Mus musculus Tmco1 (Calcium load-activated calcium channel) [Q921L3]

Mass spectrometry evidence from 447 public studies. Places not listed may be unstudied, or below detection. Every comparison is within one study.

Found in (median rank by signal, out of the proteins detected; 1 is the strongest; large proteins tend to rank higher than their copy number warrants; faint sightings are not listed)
liver-recruited macrophages  rank 510 of 4600 (1 study)
J774A.1 cells  rank 600 of 5900 (1 study)
primary neurons  rank 940 of 9200 (1 study)
hepatoma cells  rank 940 of 8600 (1 study)
Hepa 1-6 cells  rank 820 of 6100 (2 studies, 430 to 1200)
BMA3.1A7 cells  rank 810 of 5500 (1 study)
tenocytes  rank 880 of 6200 (1 study)
hematopoietic progenitor cells  rank 940 of 6600 (1 study)
leukemia stem cells  rank 910 of 6100 (2 studies, 800 to 1000)
adipose tissue  rank 1100 of 6500 (1 study)
forebrain excitatory neurons  rank 920 of 4700 (1 study)
IMG microglial cells  rank 1200 of 7700 (2 studies, 1000 to 1400)
splenic red pulp macrophages  rank 1100 of 6400 (1 study)
C2C12 myotubes  rank 840 of 3800 (3 studies, 250 to 1300)
spinal cord macrophages  rank 1300 of 8400 (1 study)
small intestine epithelium  rank 900 of 4200 (2 studies, 780 to 1000)
intestinal epithelial cells  rank 1200 of 7300 (1 study)
blood myeloid cells  rank 1100 of 6000 (1 study)
cultured microglia  rank 1200 of 7000 (1 study)
spinal cord stem cell cultures  rank 1300 of 7700 (1 study)
BV-2 cells  rank 1200 of 6100 (4 studies, 940 to 2900)
Paneth cells (Mus musculus with Salmonella enterica)  rank 1000 of 4600 (1 study)
RAW264.7 cells  rank 1100 of 5300 (3 studies, 1000 to 2000)
intestinal organoids  rank 1100 of 5300 (2 studies, 760 to 1500)
lymph node fibroblastic reticular cells  rank 830 of 2800 (1 study)
Paneth cells  rank 1100 of 4600 (1 study)
gastric epithelial cells  rank 1100 of 4400 (1 study)
subcutaneous adipose tissue  rank 1500 of 8700 (1 study)
T cells  rank 1500 of 7400 (1 study)
brown adipose tissue  rank 1200 of 4500 (8 studies, middle half 1100 to 1300)
bone marrow-derived macrophages  rank 1400 of 6200 (8 studies, middle half 1100 to 2000)
cardiac outflow tract  rank 1400 of 6200 (1 study)
pancreatic cancer cells  rank 1500 of 7100 (1 study)
gonadal white adipocytes  rank 1600 of 7600 (1 study)
pancreas  rank 1500 of 7000 (3 studies, 710 to 1800)
gastrocnemius muscle  rank 1200 of 4100 (3 studies, 1100 to 1200)
kidney tubules  rank 1500 of 6100 (2 studies, 1200 to 1700)
visceral adipose tissue  rank 1800 of 8700 (1 study)
embryonic cerebral cortex  rank 1500 of 6200 (2 studies, 1300 to 1800)
alveolar macrophages  rank 1200 of 4000 (1 study)
lacrimal gland  rank 760 of 1500 (1 study)
CD8+ T cells  rank 1700 of 6700 (11 studies, middle half 1400 to 2900)
liver  rank 1500 of 5200 (67 studies, middle half 1200 to 2100)
brain endothelial cells  rank 1400 of 4900 (4 studies, 1100 to 3700)
dorsal root ganglion  rank 1900 of 8800 (2 studies, 1400 to 2500)
cerebral cortex  rank 1800 of 7000 (5 studies, 180 to 5200)
MEF cells  rank 1500 of 5100 (1 study)
immortalized bone marrow-derived macrophages  rank 1500 of 5100 (3 studies, 870 to 2100)
pluripotent stem cells  rank 1800 of 7000 (1 study)
skeletal muscle  rank 1300 of 3700 (9 studies, middle half 1200 to 1800)
GT1-7 cells  rank 1300 of 3700 (1 study)
preosteoclasts  rank 1600 of 5600 (1 study)
cortical neurons  rank 1600 of 5100 (6 studies, 1400 to 3000)
colon  rank 1600 of 4800 (7 studies, 540 to 2200)
stomach  rank 2000 of 7700 (3 studies, 2000 to 3800)
muscle stem cells  rank 1700 of 5900 (2 studies, 1600 to 1900)
Neuro-2a cells  rank 1600 of 5200 (4 studies, 370 to 2000)
spinal cord neural stem cells  rank 1700 of 5400 (1 study)
gastruloids  rank 1600 of 5000 (1 study)
blood basophils  rank 1400 of 3700 (1 study)
immortalized macrophages  rank 1600 of 4900 (1 study)
microglia  rank 1800 of 6000 (9 studies, middle half 1500 to 2300)
kidney glomerulus  rank 2200 of 8800 (1 study)
inhibitory forebrain neurons  rank 1500 of 3800 (1 study)
thoracic aorta  rank 2100 of 7900 (1 study)
superior mesenteric artery  rank 1200 of 2400 (1 study)
bEnd.3 cells  rank 1800 of 5300 (2 studies, 1700 to 1800)
small intestine  rank 2000 of 6900 (1 study)
skin fibroblasts  rank 1800 of 5400 (1 study)
cancer-associated fibroblasts  rank 1800 of 5500 (1 study)
cerebellum  rank 1900 of 6300 (6 studies, 1200 to 2900)
embryonic fibroblasts  rank 1900 of 6400 (17 studies, middle half 1200 to 2200)
pancreatic epithelial cells  rank 1800 of 5400 (1 study)
blastocyst  rank 1800 of 5200 (2 studies, 1700 to 1800)
calvarial osteoblasts  rank 1700 of 4800 (1 study)
cortical cultures (Mus musculus with Human alphaherpesvirus 1)  rank 1600 of 4100 (1 study)
triceps brachii muscle  rank 1100 of 2000 (1 study)
intestine  rank 2200 of 7600 (3 studies, 1200 to 3300)
small cell lung cancer cells  rank 1900 of 5700 (1 study)
jejunum  rank 1900 of 5400 (3 studies, 1800 to 3100)
quadriceps muscle  rank 1700 of 4700 (2 studies, 1100 to 2400)
pancreatic cancer organoids  rank 1800 of 5100 (1 study)
soleus muscle  rank 1800 of 5000 (3 studies, 1200 to 2800)
late 1-cell embryo  rank 1900 of 5200 (2 studies, 1300 to 2400)
tibialis anterior muscle  rank 1300 of 2500 (2 studies, 980 to 1600)
osteoclasts  rank 1500 of 3400 (1 study)
skin  rank 1900 of 5500 (2 studies, 1900 to 2000)
cardiomyocytes  rank 2000 of 5800 (2 studies, 1000 to 2900)
macrophages  rank 1900 of 5500 (2 studies, 960 to 2800)
primary myoblasts  rank 1800 of 5000 (2 studies, 1600 to 2100)
nucleus pulposus  rank 1700 of 4300 (1 study)
blood progenitor cells  rank 2300 of 8300 (1 study)
hippocampal neurons  rank 2200 of 7300 (2 studies, 1700 to 2800)
Ba/F3 cells  rank 2000 of 5700 (1 study)
cultured hippocampal neurons  rank 1700 of 4400 (1 study)
Hoxb8-derived neutrophils  rank 1600 of 3900 (1 study)
embryo  rank 1900 of 5400 (2 studies, 1300 to 2500)
skeletal muscle fibers  rank 1100 of 1800 (1 study)
thymus  rank 2300 of 7900 (2 studies, 1700 to 3000)
primary hepatocytes  rank 1900 of 4900 (2 studies, 1400 to 2300)
lung tumor  rank 2000 of 5500 (1 study)
MII oocytes  rank 1900 of 5200 (2 studies, 1800 to 2100)
aorta  rank 1800 of 4800 (1 study)
AML12 cells  rank 1700 of 4100 (3 studies, 780 to 2100)
spleen  rank 2400 of 7800 (8 studies, middle half 2000 to 2600)
Hoxb8 progenitor cells  rank 1900 of 4800 (1 study)
Hoxb8-FL cells  rank 1400 of 2600 (1 study)
N9 microglia  rank 2200 of 6300 (1 study)
tendon  rank 1700 of 3600 (1 study)
prostate  rank 1600 of 3100 (2 studies, 1500 to 1600)
oocytes  rank 1900 of 4700 (2 studies, 1500 to 2400)
late 2-cell embryo  rank 2000 of 5200 (2 studies, 1400 to 2700)
brainstem  rank 2000 of 5000 (2 studies, 1500 to 2600)
granulosa cells  rank 1600 of 3200 (1 study)
distal colon  rank 2200 of 6000 (1 study)
hepatocytes  rank 2100 of 5300 (4 studies, 790 to 3300)
proximal colon  rank 2300 of 5900 (1 study)
cortical cultures  rank 1900 of 4200 (1 study)
glomeruli  rank 2900 of 9700 (1 study)
γδT17 cells  rank 2300 of 6100 (1 study)
bone marrow  rank 2600 of 7600 (2 studies, 2500 to 2700)
ileum  rank 2300 of 6100 (1 study)
lung  rank 2300 of 6000 (10 studies, middle half 1900 to 2800)
neural stem cells  rank 1900 of 4000 (3 studies, 1600 to 2300)
CLU177 cells  rank 1900 of 4100 (1 study)
embryonic stem cells  rank 2200 of 5000 (19 studies, middle half 1700 to 3200)
kidney  rank 2200 of 5500 (16 studies, middle half 1800 to 2600)
Pfa1 embryonic fibroblasts  rank 1600 of 2800 (1 study)
subcutaneous white adipose tissue  rank 2400 of 6100 (3 studies, 1600 to 3900)
LM3 cells  rank 2300 of 5800 (1 study)
bone marrow neutrophils  rank 1900 of 4000 (3 studies, 1400 to 2300)
peritoneal exudate cells  rank 2100 of 4700 (1 study)
colon epithelial cells  rank 2100 of 4700 (5 studies, 1100 to 4800)
cytotoxic T cells  rank 2500 of 6400 (4 studies, 2100 to 2700)
ovary  rank 2600 of 6900 (2 studies, 2200 to 3000)
epididymal white adipose tissue  rank 2300 of 5500 (4 studies, 1300 to 2500)
alveolar type 2 cells  rank 1900 of 3700 (1 study)
NIH-3T3 cells  rank 2300 of 5700 (5 studies, 1600 to 4500)
bone marrow inflammatory monocytes  rank 2500 of 6700 (1 study)
fibroblasts  rank 2500 of 6400 (2 studies, 2200 to 2800)
synovial fluid cells  rank 1800 of 3100 (1 study)
bone marrow monocytes  rank 2000 of 4100 (1 study)
bone marrow-derived dendritic cells  rank 1600 of 2600 (1 study)
KP-1 cells  rank 1900 of 3600 (1 study)
right ventricle  rank 2200 of 4900 (1 study)
heart  rank 2300 of 5200 (10 studies, middle half 2100 to 2500)
retina  rank 2500 of 5800 (5 studies, 1500 to 2800)
submandibular gland  rank 2000 of 3900 (1 study)
CGR8 cells  rank 2500 of 6000 (1 study)
natural killer cells  rank 2200 of 4600 (1 study)
astrocytes  rank 2700 of 6800 (2 studies, 1800 to 3700)
mIMCD3 cells  rank 2400 of 5400 (1 study)
muscle-tendon junction  rank 1900 of 3400 (1 study)
MH22a cells  rank 2700 of 6300 (1 study)
lung neutrophils  rank 2100 of 4000 (2 studies, 1800 to 2500)
KPK cells  rank 2000 of 3700 (1 study)
AML cells  rank 2500 of 5600 (1 study)
C2C12 cells  rank 2700 of 6100 (2 studies, 2300 to 3000)
T-cell blasts  rank 2200 of 4100 (1 study)
head  rank 2600 of 5800 (1 study)
testis  rank 3100 of 7800 (4 studies, 1700 to 5700)
left ventricle  rank 2500 of 5100 (2 studies, 2300 to 2700)
mesangial cells  rank 2100 of 3500 (1 study)
MutuDC cells  rank 2800 of 6400 (1 study)
hippocampus  rank 2900 of 6700 (12 studies, middle half 2200 to 3300)
lineage-negative bone marrow cells  rank 2300 of 4000 (1 study)
brain  rank 3000 of 6700 (16 studies, middle half 2100 to 4000)
pancreatic islets  rank 3100 of 7200 (4 studies, 2600 to 3700)
sublingual gland  rank 2300 of 3900 (1 study)
activated B cells  rank 3300 of 7800 (2 studies, 3300 to 3400)
corpus callosum  rank 2700 of 5100 (2 studies, 1900 to 3500)
gonadal adipose tissue  rank 3000 of 6400 (1 study)
glomerulus  rank 3000 of 6100 (3 studies, 1000 to 3200)
Pfa1 cells  rank 2500 of 4100 (1 study)
colon epithelium (Mus musculus with Citrobacter rodentium)  rank 3100 of 6300 (1 study)
lymph node T cells  rank 3300 of 7000 (1 study)
cortex  rank 2900 of 5400 (2 studies, 2900 to 3000)
spermatogonia  rank 3100 of 5900 (2 studies, 2500 to 3700)
naive CD8+ T cells  rank 2800 of 4700 (2 studies, 2700 to 2900)
Th17 cells  rank 2800 of 4600 (2 studies, 1400 to 4200)
left atrium  rank 3000 of 5500 (1 study)
spinal cord  rank 3000 of 5300 (2 studies, 1700 to 4400)
naive CD4+ T cells  rank 2600 of 3800 (1 study)
CD4+ T cells  rank 3500 of 7100 (5 studies, 2100 to 3900)
NSC-34 cells  rank 3400 of 6300 (1 study)
activated CD4+ T cells  rank 2800 of 4400 (1 study)
hypothalamus  rank 3600 of 7100 (3 studies, 3200 to 4100)
paw skin  rank 3600 of 6900 (2 studies, 3200 to 3900)
circle of Willis  rank 2700 of 4000 (1 study)
glomerular endothelial cells  rank 2700 of 4000 (1 study)
heart left ventricle  rank 3100 of 5000 (3 studies, 840 to 3100)
activated splenocytes  rank 3200 of 5000 (1 study)
cortical astrocytes  rank 3600 of 6500 (1 study)
peritoneal mast cells  rank 3100 of 4700 (1 study)
anterior presomitic mesoderm  rank 3900 of 7500 (1 study)
B16-F10 cells  rank 3900 of 7400 (1 study)
somites  rank 4000 of 7500 (1 study)
Th2 cells  rank 3900 of 7200 (2 studies, 3200 to 4600)
striatum  rank 4000 of 7200 (4 studies, 2700 to 6100)
marginal zone B cells  rank 3300 of 4900 (1 study)
splenic marginal zone B cells  rank 3300 of 4900 (1 study)
podocytes  rank 3500 of 5500 (2 studies, 2400 to 4600)
large intestine  rank 4200 of 7300 (1 study)
sciatic nerve  rank 4100 of 7100 (2 studies, 3300 to 4900)
posterior presomitic mesoderm  rank 4200 of 7400 (1 study)
LLC cells  rank 3700 of 5500 (1 study)
spleen B cells  rank 3900 of 5900 (2 studies, 3600 to 4200)
B16 cells  rank 3800 of 5600 (1 study)
lung adenocarcinoma cells  rank 3800 of 5500 (1 study)
forebrain  rank 4500 of 7600 (1 study)
forearm bone  rank 4100 of 6400 (1 study)
spermatocytes  rank 4300 of 7000 (1 study)
ML-1 cells  rank 4500 of 7100 (1 study)
MIN6 cells  rank 4900 of 8300 (1 study)
thalamus  rank 5400 of 8800 (1 study)
lung fibroblasts  rank 4900 of 7100 (1 study)

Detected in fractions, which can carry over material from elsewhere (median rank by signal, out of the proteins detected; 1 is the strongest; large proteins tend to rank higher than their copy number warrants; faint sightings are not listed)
B16-F10 cells, protein aggregates  rank 150 of 1400 (1 study)
brown adipocytes, mitochondria  rank 390 of 3200 (1 study)
bone marrow, membranes  rank 720 of 8500 (1 study)
liver, nuclear extract  rank 700 of 6500 (1 study)
hepatic stellate cells, membranes  rank 580 of 3900 (1 study)
mesothelial cells, membranes  rank 870 of 6000 (1 study)
liver, mitochondria  rank 590 of 2600 (2 studies, 560 to 620)
J774 macrophages, light membranes  rank 720 of 3100 (1 study)
lung, nuclear extract  rank 1100 of 7400 (1 study)
pluripotent stem cells, chromatin  rank 1100 of 5600 (1 study)
kidney, nuclear extract  rank 1300 of 7200 (1 study)
small intestinal epithelial cells, membranes  rank 1400 of 6400 (1 study)
embryonic stem cells, nucleus  rank 1400 of 6700 (1 study)
liver, membranes  rank 1000 of 3500 (1 study)
cerebral cortex, synaptosomes  rank 1900 of 8100 (1 study)
hippocampus, synaptosomes  rank 2000 of 8100 (1 study)

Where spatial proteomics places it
endoplasmic reticulum and golgi apparatus  E14TG2a cells
endoplasmic reticulum  cortical neurons

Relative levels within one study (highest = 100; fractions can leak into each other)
liver 100, kidney 76, brain 41
bone marrow 100, spleen 90, liver 83, gonadal adipose tissue 78, down to heart 28
dorsal root ganglion 100, dorsal spinal cord 54, paw skin 42, sciatic nerve 18
fractions of neural stem cells: nucleus 100, whole 56, cytosol 14
fractions of 4T1 cells: blebbisomes 100, 2800 g pellet 86, large extracellular vesicles 30, motile vesicles 21, down to small extracellular vesicles 2

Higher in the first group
LPS + IL-4 stimulation vs naive, in primary B cells from mouse lymph nodes, activated in culture: 2x (n=3)
LPS and IL-4 (24 h) vs naive, in CD19+ B cells sorted from lymph nodes of adult C57BL/6 mice: 1.5x (n=3)
anti-CD40 + IL-4 (40 h) vs naive, in B cells purified from lymph nodes of adult C57BL/6 mice: 1.7x (n=3)
mTOR inhibitor (5 days) vs normal E4.5, in single pre-implantation mouse embryos: 1.6x (n=4)
sorafenib vs DMSO, in C2C12 mouse myotubes: 1.5x (n=3)
CD3/CD28 activation for 24 h vs non-stimulated, empty vector, in primary CD4+ T cells from mice transduced with an empty vector: 1.8x (n=4)
CD3/CD28 activation for 48 h vs non-stimulated, empty vector, in primary CD4+ T cells from mice transduced with an empty vector: 2.5x (n=4)
CD3/CD28 stimulation for 48 h vs not stimulated, Foxk1 knockout, in CD8+ T cells from wild-type mice: 1.5x (n=4)
CYLD-deficient vs wild-type, day 3 of reprogramming, in mouse embryonic fibroblasts and early iPSC colonies during reprogramming with Yamanaka factors: 1.9x (n=3)
CYLD-deficient vs wild-type, day 4 of reprogramming, in mouse embryonic fibroblasts and early iPSC colonies during reprogramming with Yamanaka factors: 1.7x (n=3)
epiblast-like cells (48 h differentiation) vs naive embryonic stem cells, both wild type, in epiblast-like cells differentiated for 48 h from mouse J1 embryonic stem cells vs naive mouse J1 embryonic stem cells cultured in 2i/LIF: 1.7x (n=3)
Suox knockout vs wild type, in liver of mice: 1.8x (n=5)
IgE, IL-4 and IL-33 vs untreated, in cultured primary mouse mast cells: 1.6x (n=4)
osmotic stress (sucrose 450 mosm/L, 24 h) vs control medium, both mock transfected, in mouse embryonic fibroblast (MEF) cells: 2.5x (n=5)
E15.5 vs E14, in neocortex lysate of CD-1 mice: 2.2x (n=3)
cycloheximide vs control, in mouse NIH/3T3 fibroblasts: 2.2x (n=4)
cold (5 °C) vs thermoneutral (30 °C), 3 weeks, in subcutaneous white adipose tissue of male C57BL/6J mice: 2.1x (n=5)

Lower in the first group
voluntary wheel running vs sedentary, female mice at ZT4, in biceps femoris muscle of young mice: 2.5x (n=3)
LPS (6 h) vs untreated, in immortalized mouse macrophages (wild type): 1.7x (n=3)
LPS (24 h) vs untreated, in immortalized mouse macrophages (wild type): 1.5x (n=3)
unilateral ureteral obstruction vs sham operation, in kidney of adult mice: 2x (n=5)
postnatal day 1 vs embryonic day 15.5, wild type, in whole lenses of postnatal day 1 C57BL/6J mice vs whole lenses of embryonic day 15.5 C57BL/6J mice: 1.3x (n=3)
high-fat diet vs normal chow diet, in liver of mice: 1.5x (n=8)
tirapazamine-resistant subline (kept in 5 µM tirapazamine) vs parental line, in mouse MH22a hepatoma cells: 1.7x (n=3)
P0 vs E17, in neocortex lysate of CD-1 mice: 1.5x (n=3)

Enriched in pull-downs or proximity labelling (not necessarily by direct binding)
10 µM sterculic acid vs vehicle, both after 100 ng/mL LPS for 24 h, in streptavidin pull-downs of biotin-tetrazine clicked proteins from mouse DC2.4 dendritic cells: 2.2x (n=3)
FLAG-Eif4a2 isoform 1 pull-down vs empty FLAG vector, in anti-FLAG pull-downs from Eif4a2-knockout mouse embryonic stem cells: 3.2x (n=3)

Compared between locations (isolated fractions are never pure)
MoVes vs small EVs, in extracellular vesicles from mouse 4T1 breast cancer cells: 8.8x higher (n=3)
MoVes vs large EVs, in extracellular vesicles from mouse 4T1 breast cancer cells: 1.7x lower (n=3)
brain capillary fraction vs whole brain lysate, in Mus musculus: 2x higher (n=4)
isolated brain endothelial cells vs full brain tissue, in Mus musculus: 1.9x higher (n=4)
dorsal spinal cord vs dorsal root ganglia, in Mus musculus: 1.8x lower (n=6)
kidney vs brain, in Mus musculus: 1.8x higher (n=2)
kidney vs liver, ZT4, in Mus musculus nuclear extract: 2.1x lower (n=3)
kidney vs liver, ZT7, in Mus musculus nuclear extract: 3.3x lower (n=3)
Lgr5-high cells vs Lgr5-low cells, in Mus musculus: 1.6x higher (n=12)
liver vs brain, in Mus musculus: 2.4x higher (n=2)
lung vs liver, ZT7, in Mus musculus nuclear extract: 3.2x lower (n=3)
mesangial cells vs endothelial cells, in Mus musculus: 1.7x higher (n=5)
nucleus vs whole cell input, in mouse neural stem cells: 1.8x higher (n=4)
nucleus vs cytosol, in mouse neural stem cells: 6.7x higher (n=4)
sorted mast cells vs total peritoneal exudate cells, in Mus musculus: 2.4x lower (n=6)
epithelial cell-enriched fraction vs whole jejunum tissue, in Mus musculus: 1.7x higher (n=9)
exosomes vs parental cell lysate, in Mus musculus T-cell blasts: 2.9x lower (n=3)